# Uncharacterized protein (5569174) in Aedes aegypti

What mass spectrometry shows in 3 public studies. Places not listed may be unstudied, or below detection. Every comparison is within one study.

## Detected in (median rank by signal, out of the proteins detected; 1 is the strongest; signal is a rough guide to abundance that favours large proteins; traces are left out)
• Aag-2 cells — #580 of 1400 (1 study)
• Aag-2 cells (Aedes aegypti with Chikungunya virus) — #570 of 1300 (1 study)
• larva — #490 of 860 (1 study)
• testis (Aedes aegypti with Wolbachia pipientis) — #1400 of 2400 (1 study)

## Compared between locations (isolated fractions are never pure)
• Aedes aegypti | early embryo vs testis | quantified only in testis (n=3)